Title: Renbp (N-acylglucosamine 2-epimerase) in Rattus norvegicus [P51607]

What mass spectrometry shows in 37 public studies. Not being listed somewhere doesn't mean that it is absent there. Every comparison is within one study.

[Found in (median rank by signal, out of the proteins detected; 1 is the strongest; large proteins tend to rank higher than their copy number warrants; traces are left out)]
• NR8383 macrophages; rank 200 of 1300 (1 study)
• NR8383 cells; rank 460 of 3700 (2 studies, 200 to 730)
• cerebellar white matter; rank 1300 of 4900 (1 study)
• kidney; rank 1400 of 5100 (5 studies, 1200 to 2000)
• trigeminal ganglion; rank 1500 of 4800 (1 study)
• bone marrow mesenchymal stromal cells; rank 2100 of 7300 (1 study)
• cerebellum molecular layer; rank 1800 of 5100 (1 study)
• PC12 cells; rank 1400 of 2900 (2 studies, 970 to 1800)
• kidney tubules; rank 2100 of 5900 (1 study)
• cardiac fibroblasts; rank 1500 of 2800 (1 study)
• urine; rank 1300 of 1900 (1 study)
• spinal cord; rank 2300 of 5500 (4 studies, 1500 to 3500)
• lung; rank 2700 of 7600 (2 studies, 2500 to 2900)
• oligodendrocyte precursor cells; rank 1800 of 3400 (1 study)
• brain; rank 2400 of 5500 (2 studies, 1900 to 3000)
• left atrium; rank 2500 of 5600 (1 study)
• right atrium; rank 2500 of 5700 (1 study)
• lateral septum; rank 2300 of 3800 (1 study)
• cardiomyocytes; rank 2100 of 3000 (1 study)
• hippocampus; rank 3400 of 8000 (3 studies, 1800 to 3800)
• heart; rank 3000 of 5500 (4 studies, 2600 to 4300)
• glomerulus; rank 3200 of 6200 (1 study)
• left ventricle; rank 3000 of 5400 (1 study)
• frontal cortex; rank 3100 of 5800 (2 studies, 2000 to 4200)
• neurointermediate lobe of pituitary; rank 3600 of 7400 (2 studies, 3600 to 3700)
• cultured neuronal cells; rank 3400 of 6300 (1 study)
• liver; rank 3300 of 5900 (2 studies, 2200 to 4400)
• right ventricle; rank 3400 of 5300 (1 study)

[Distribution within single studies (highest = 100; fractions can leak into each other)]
• left atrium 100, right atrium 97, left ventricle 55, right ventricle 41
• kidney 100, lung 50, skeletal muscle 42, testis 20

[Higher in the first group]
• membrane-enriched fraction of rat L6 myoblast cell line differentiated into myotubes | 3 days of differentiation vs undifferentiated myoblasts | 1.8× (n=3)
• membrane-enriched fraction of rat L6 myoblast cell line differentiated into myotubes | 7-day myotubes vs undifferentiated myoblasts | 3.1× (n=3)

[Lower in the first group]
• ventricular heart tissue of 3-week-old rats | Rbm20 knockout vs wild type | 1.9× (n=8)

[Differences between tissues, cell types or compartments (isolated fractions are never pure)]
• Rattus norvegicus | cardiac fibroblasts vs cardiomyocytes | 1.8× higher (n=3)
• Rattus norvegicus | kidney vs lung | 2.9× higher (n=8, technical repeats)
• heart tissue of rats | left atrium vs left ventricle | 1.7× higher (n=3)
• Rattus norvegicus | lung vs kidney | 2.2× lower (n=4)
• heart tissue of rats | right atrium vs right ventricle | 2.3× higher (n=3)
• Rattus norvegicus | leg muscle vs kidney | 2.2× lower (n=4)
• Rattus norvegicus | testis vs kidney | 4.8× lower (n=4)